# FOLR2, Folate receptor beta in Equus caballus

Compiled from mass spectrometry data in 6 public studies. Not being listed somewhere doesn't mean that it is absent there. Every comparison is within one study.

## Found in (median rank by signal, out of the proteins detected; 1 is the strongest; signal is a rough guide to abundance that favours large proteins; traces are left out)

- seminal plasma	#41 of 550 (1 study)
- blood serum	#45 of 66 (1 study)
- superficial digital flexor tendon	#390 of 4600 (1 study)
- deep digital flexor tendon	#560 of 3900 (1 study)
- common digital extensor tendon	#560 of 3800 (1 study)
- left atrium	#840 of 3100 (1 study)
- right atrium	#860 of 3000 (1 study)
- articular cartilage	#910 of 3000 (1 study)
- left ventricle	#1400 of 2700 (1 study)
- endometrium	#1200 of 2000 (1 study)

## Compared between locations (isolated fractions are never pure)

- superficial digital flexor tendon vs common digital extensor tendon, in Equus caballus: 1.6× higher (n=19)